Title: Carnitine and acylcarnitines in blood plasma of untrained obese adults

Plasma was collected from obese adults at their first visit, before a three-month mild-intensity exercise training program. Circulating acylcarnitines come from tissues such as muscle and liver and reflect how fatty acids and branched-chain amino acids are being oxidized. A targeted panel measured free carnitine and acylcarnitines across chain lengths.

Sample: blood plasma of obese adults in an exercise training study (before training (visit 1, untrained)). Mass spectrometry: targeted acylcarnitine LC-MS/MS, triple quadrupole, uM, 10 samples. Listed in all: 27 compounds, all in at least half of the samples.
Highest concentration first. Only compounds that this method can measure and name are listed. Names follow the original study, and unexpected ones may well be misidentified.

* Carnitine
* CAR 2:0
* CAR 3:0
* CAR 4:0
* CAR 8:1
* CAR 5:0
* CAR 10:0
* CAR 16:0
* CAR 18:1
* CAR 10:1
* CAR 8:0
* CAR 12:1
* CAR 14:1
* CAR 18:2
* CAR 12:0
* CAR 14:0
* CAR 18:0
* CAR 14:2
* CAR 16:1
* CAR 14:0;OH
* CAR 20:2
* CAR 5:0-DC
* CAR 12:0;OH
* CAR 18:3
* CAR 16:0;OH
* CAR 20:4
* CAR 18:2;OH

Free carnitine and acetylcarnitine lead the plasma profile. Short-chain species follow: propionylcarnitine (CAR 3:0), butyryl (CAR 4:0) and C5 carnitines, which come partly from branched-chain amino acid catabolism. Long-chain acylcarnitines make up a smaller part of the plasma profile than of the muscle profile.